# Caenorhabditis elegans nstp-10 (GDP-fucose transporter)

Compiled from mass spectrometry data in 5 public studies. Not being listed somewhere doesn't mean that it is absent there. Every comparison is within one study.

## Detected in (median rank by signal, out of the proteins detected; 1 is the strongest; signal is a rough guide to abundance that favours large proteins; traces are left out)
  young adult; no. 2500 of 5400 (1 study)
  whole body; no. 2800 of 5000 (2 studies, 2800 to 2900)
  L4 larva; no. 3600 of 6000 (1 study)
  whole animal; no. 4200 of 6000 (1 study)

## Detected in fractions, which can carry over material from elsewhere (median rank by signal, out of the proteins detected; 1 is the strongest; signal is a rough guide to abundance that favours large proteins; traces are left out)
  L4 larva, mitochondria; no. 1600 of 5900 (1 study)

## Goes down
  whole L1 larvae of Caenorhabditis elegans lin-52(n771) mutants | UV-B (60 mJ/cm2, 6 h) vs mock treatment | 3-fold (n=5)